## Saccharomyces cerevisiae TAD3 – tRNA-specific adenosine deaminase subunit TAD3

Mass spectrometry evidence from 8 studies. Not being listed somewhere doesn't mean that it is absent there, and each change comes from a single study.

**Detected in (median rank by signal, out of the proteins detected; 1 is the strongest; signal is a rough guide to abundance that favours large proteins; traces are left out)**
- cultured cells: no. 2600 of 4200 (6 studies, 1300 to 3000)

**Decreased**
- tunicamycin (4 h) vs untreated [wild-type Saccharomyces cerevisiae cells grown in SCD medium]: quantified only in WT untreated (n=4)
- 2 h glycerol at 37°C vs glucose, wild type [Saccharomyces cerevisiae BY4741 cells]: 1.7× (n=4)